**ISG15 ubiquitin like modifier (ISG15) in Equus caballus [A0A9L0QZV7]**

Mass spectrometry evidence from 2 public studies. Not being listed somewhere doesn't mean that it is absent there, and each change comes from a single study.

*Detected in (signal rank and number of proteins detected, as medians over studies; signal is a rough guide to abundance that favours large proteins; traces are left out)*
* endometrium	no. 880 of 2000 (1 study)
* superficial digital flexor tendon	no. 2300 of 4600 (1 study)
* deep digital flexor tendon	no. 2500 of 3900 (1 study)
* common digital extensor tendon	no. 2600 of 3800 (1 study)